Title: Rab37 (Ras-related protein Rab-37), Mus musculus

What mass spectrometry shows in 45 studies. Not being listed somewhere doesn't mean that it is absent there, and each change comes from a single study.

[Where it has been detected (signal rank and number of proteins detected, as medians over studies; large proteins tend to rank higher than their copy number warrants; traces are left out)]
• cytotoxic T cells | #670 of 6800 (3 studies, 660 to 4200)
• MIN6 cells | #900 of 8300 (1 study)
• pancreatic islets | #1000 of 5700 (6 studies, 870 to 2800)
• mast cells | #1200 of 6600 (1 study)
• blood basophils | #1000 of 3700 (1 study)
• γδT17 cells | #2000 of 6100 (1 study)
• peritoneal mast cells | #1900 of 4700 (1 study)
• cerebellum | #2300 of 6300 (2 studies, 1300 to 3300)
• T cells | #2500 of 4000 (1 study)
• naive CD4+ T cells | #2600 of 3800 (1 study)
• lung neutrophils | #2700 of 4200 (1 study)
• blood myeloid cells | #3400 of 6000 (1 study)
• Th2 cells | #4000 of 7100 (1 study)
• bone marrow inflammatory monocytes | #4000 of 6700 (1 study)
• brain | #4600 of 8300 (5 studies, 4000 to 6500)
• CD4+ T cells | #4500 of 7100 (5 studies, 3900 to 4900)
• CD8+ T cells | #4400 of 6700 (6 studies, 670 to 5000)
• thalamus | #5200 of 8800 (1 study)
• blood progenitor cells | #5600 of 8300 (1 study)

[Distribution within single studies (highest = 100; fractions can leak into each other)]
• kidney 100, liver 95, heart 89, subcutaneous white adipose tissue 57, down to lung 13

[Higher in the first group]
• 4 weeks vs 1 week of age — kidney of C57BL/6J mice — 1.7× (n=10)
• corneal abrasion (18 h) vs basal, in Pax6+/- mutant mice — tears of adult male mice — 2.1× (n=5)

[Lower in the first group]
• GATA-2 -77 enhancer mutant vs wild type — FACS-sorted blood progenitor cells from mice — 1.6× (n=3)
• CD3/CD28 activation for 48 h vs non-stimulated, empty vector — primary CD4+ T cells from mice transduced with an empty vector — 1.8× (n=4)
• CD3/CD28 stimulation for 48 h vs not stimulated, Foxk1 knockout — CD8+ T cells from wild-type mice — 4.9× (n=4)
• beta-cell Atg7 knockout vs littermate control — islets of Langerhans from young adult mice — 1.6× (n=3)

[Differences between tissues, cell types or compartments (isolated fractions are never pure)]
• dorsal spinal cord vs dorsal root ganglia — Mus musculus — quantified only in Spinal cord (n=6)
• sorted mast cells vs total peritoneal exudate cells — Mus musculus — 7.8× higher (n=6)

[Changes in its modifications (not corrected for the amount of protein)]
• T4 phosphorylation (Q9JKM7): quizartinib (24 h) vs untreated — mouse Ba/F3 cells expressing FLT3-ITD with the insertion in the juxtamembrane domain — 2.7× higher (n=4)